## Mycolicibacterium smegmatis Probable conserved transmembrane protein rich in alanine (MSMEG_6099)

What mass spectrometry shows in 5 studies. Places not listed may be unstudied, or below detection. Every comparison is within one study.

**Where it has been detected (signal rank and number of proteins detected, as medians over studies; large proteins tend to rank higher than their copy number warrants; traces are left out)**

cultured cells — no. 1100 of 3100 (4 studies, 920 to 2000)

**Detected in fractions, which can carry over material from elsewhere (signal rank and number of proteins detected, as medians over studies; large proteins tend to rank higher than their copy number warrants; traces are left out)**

cultured cells, ribosomes — no. 890 of 3100 (1 study)

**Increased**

Mycolicibacterium smegmatis MC2 155 cultures grown in 7H9 medium; heat shock 45 °C for 3 h vs 37 °C, wild type: 1.7x (n=3)